## Pseudomonas aeruginosa PA4497 Tripeptide-binding protein

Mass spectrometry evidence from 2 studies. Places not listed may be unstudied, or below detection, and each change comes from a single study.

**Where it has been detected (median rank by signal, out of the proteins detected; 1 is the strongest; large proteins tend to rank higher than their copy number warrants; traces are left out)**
- cultured cells (Pseudomonas aeruginosa with Pseudomonas phage WCHPA-P1) [rank 1700 of 3400 (1 study)]

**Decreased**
- oxaborole-resistant mutant 10 vs wild type [Pseudomonas aeruginosa cultured in LB medium to early stationary phase]: 1.9x (n=4)
- oxaborole-resistant mutant 11 vs wild type [Pseudomonas aeruginosa cultured in LB medium to early stationary phase]: 1.7x (n=4)